Oryza sativa Os02g0173500 – choline-phosphate cytidylyltransferase [Q6H513]

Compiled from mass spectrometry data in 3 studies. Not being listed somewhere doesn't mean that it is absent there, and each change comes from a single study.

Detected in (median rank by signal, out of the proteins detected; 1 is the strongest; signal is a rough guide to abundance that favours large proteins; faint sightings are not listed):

  shoot (Oryza sativa with Rhizoctonia solani)  rank 1700 of 4300 (1 study)
  shoot  rank 1800 of 4300 (1 study)
  leaf  rank 3800 of 8200 (2 studies, 1800 to 5700)